# BT_0174 NifU homolog involved in Fe-S cluster formation, Bacteroides thetaiotaomicron

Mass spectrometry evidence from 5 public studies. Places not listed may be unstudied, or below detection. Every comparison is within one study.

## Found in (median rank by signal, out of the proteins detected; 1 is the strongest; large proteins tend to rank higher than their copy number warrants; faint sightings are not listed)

- cultured cells (Bacteroides thetaiotaomicron with Agathobacter rectalis)  rank 52 of 2000 (1 study)
- cultured cells  rank 54 of 1900 (4 studies, 14 to 170)

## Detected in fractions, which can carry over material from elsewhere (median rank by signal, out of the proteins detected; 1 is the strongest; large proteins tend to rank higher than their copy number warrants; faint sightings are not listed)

- cultured cells, membranes  rank 150 of 3200 (1 study)

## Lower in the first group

- whole cells of Bacteroides thetaiotaomicron VPI-5482; rokA (glucokinase) deletion vs wild type: 1.6x (n=5)